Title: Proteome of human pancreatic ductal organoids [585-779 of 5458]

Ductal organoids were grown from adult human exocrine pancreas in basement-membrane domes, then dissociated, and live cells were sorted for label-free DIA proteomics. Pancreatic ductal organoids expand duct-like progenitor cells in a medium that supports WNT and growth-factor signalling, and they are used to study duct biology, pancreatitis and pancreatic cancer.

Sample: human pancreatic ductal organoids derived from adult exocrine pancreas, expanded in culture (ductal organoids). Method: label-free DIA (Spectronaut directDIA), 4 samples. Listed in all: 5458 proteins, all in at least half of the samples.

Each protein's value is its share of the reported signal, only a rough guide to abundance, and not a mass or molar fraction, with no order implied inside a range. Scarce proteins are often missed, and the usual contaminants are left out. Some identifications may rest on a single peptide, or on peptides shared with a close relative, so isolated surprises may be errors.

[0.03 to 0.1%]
ADIRF [Q15847]; CYB5R3 [P00387]; DDT [P30046]; DNAJB11 [Q9UBS4]; FABP5 [Q01469]; FBL [P22087]; HEXB [P07686]; IPO5 [O00410]; MAPK1 [P28482]; MATR3 [P43243]; MSN [P26038]; NDRG1 [Q92597]; NDUFA2 [O43678]; NUDC [Q9Y266]; POF1B [Q8WVV4]; PPARD [Q03181]; PTGES3 [Q15185]; RAB18 [Q9NP72]; ROCK2 [O75116]; RUVBL2 [Q9Y230]; SERPINB6 [P35237]; SRP68 [Q9UHB9].
TARDBP [Q13148]; TXNDC12 [O95881]; U2AF2 [P26368]; UBE2L3 [P68036].

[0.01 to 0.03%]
ABCD3 [P28288]; ACADM [P11310]; ACIN1 [Q9UKV3]; ACO1 [P21399]; ACOX1 [Q15067]; AIMP1 [Q12904]; AKR7A3 [O95154]; ANKS1B [Q7Z6G8]; ANP32A [P39687]; AP1B1 [Q10567]; ARHGEF1 [Q92888]; ARPC4 [P59998]; ASNS [P08243]; ATIC [P31939]; ATP5F1C [P36542]; ATP5PF [P18859]; BAX [Q07812]; BCAT2 [O15382]; BLVRB [P30043]; CAD [P27708]; CALB2 [P22676]; CAPN1 [P07384]; CCT7 [Q99832]; CEACAM5 [P06731]; COMT [P21964]; COMTD1 [Q86VU5]; COX7C [P15954]; COX8A [P10176]; CRYZ [Q08257]; CTNNB1 [P35222].
DBI [P07108]; DDB1 [Q16531]; DDX46 [Q7L014]; DLAT [P10515]; DLD [P09622]; DNM2 [P50570]; DSG2 [Q14126]; DYNC1LI1 [Q9Y6G9]; ECHS1 [P30084]; EIF3B [P55884]; EIF3D [O15371]; EIF3F [O00303]; EIF3G [O75821]; EIF3I [Q13347]; EIF4G2 [P78344]; EIF5 [P55010]; EIF6 [P56537]; EMD [P50402]; EPHX1 [P07099]; ESD [P10768]; ESYT1 [Q9BSJ8]; FAU [P62861]; FBP1 [P09467]; FDXR [P22570]; FIS1 [Q9Y3D6]; FLII [Q13045]; FNDC3A [Q9Y2H6]; FXYD3 [Q14802]; GALNT7 [Q86SF2]; GART [P22102].
GET3 [O43681]; GNB1 [P62873]; GNB2 [P62879]; GNG12 [Q9UBI6]; GOT1 [P17174]; GSR [P00390]; GTF3C4 [Q9UKN8]; H1-0 [P07305]; H3C15 [Q71DI3]; HID1 [Q8IV36]; HINT1 [P49773]; HM13 [Q8TCT9]; HNRNPA0 [Q13151]; HPRT1 [P00492]; IARS1 [P41252]; IDH3A [P50213]; LARS1 [Q9P2J5]; LETM1 [O95202]; LRRFIP1 [Q32MZ4]; LSM2 [Q9Y333]; MANF [P55145]; MAOB [P27338]; MAP4 [P27816]; MAPK1IP1L [Q8NDC0]; MARS1 [P56192]; MDH1 [P40925]; ME2 [P23368]; MGST1 [P10620]; MOCS2 [O96033]; MOGS [Q13724].
MTCH2 [Q9Y6C9]; MYH14 [Q7Z406]; MYO1C [O00159]; NANS [Q9NR45]; NAP1L1 [P55209]; NDUFA10 [O95299]; NDUFA9 [Q16795]; NDUFS7 [O75251]; NIBAN1 [Q9BZQ8]; NME1 [P15531]; NSF [P46459]; NUTF2 [P61970]; PACSIN2 [Q9UNF0]; PDAP1 [Q13442]; PDLIM1 [O00151]; PFN2 [P35080]; PGK2 [P07205]; PGLS [O95336]; PGM1 [P36871]; PGRMC2 [O15173]; PIH1D1 [Q9NWS0]; PKP2 [Q99959]; PKP3 [Q9Y446]; PLCB2 [Q00722]; PRSS3 [P35030]; PSAT1 [Q9Y617]; PSMA4 [P25789]; PSMC5 [P62195]; PSMD1 [Q99460]; PSMD11 [O00231].
PSMD13 [Q9UNM6]; PSMD7 [P51665]; PSME2 [Q9UL46]; RAB10 [P61026]; RAB5A [P20339]; RANBP1 [P43487]; RDH11 [Q8TC12]; RECQL5 [O94762]; REG4 [Q9BYZ8]; RPL10 [P27635]; RPL30 [P62888]; RPS15 [P62841]; RPS27 [P42677]; RTN3 [O95197]; SEC11A [P67812]; SEC24C [P53992]; SEC31A [O94979]; SEC61G [P60059]; SLC16A1 [P53985]; SLC1A5 [Q15758]; SLC25A1 [P53007]; SPCS3 [P61009]; SRI [P30626]; SSB [P05455]; STMN1 [P16949]; STT3B [Q8TCJ2]; SUCLG1 [P53597]; SUPT16H [Q9Y5B9]; SYNCRIP [O60506]; TBC1D15 [Q8TC07].
TBCA [O75347]; TCOF1 [Q13428]; TFAM [Q00059]; TMEM109 [Q9BVC6]; TMEM97 [Q5BJF2]; TMT1A [Q9H8H3]; TNFRSF10B [O14763]; TPM4 [P67936]; TRIM25 [Q14258]; TRIM28 [Q13263]; TRIQK [Q629K1]; TUBA1C [Q9BQE3]; UBE2D3 [P61077]; UBE2I [P63279]; UBE2K [P61086]; UGGT1 [Q9NYU2]; UGP2 [Q16851]; UQCRQ [O14949]; USP14 [P54578].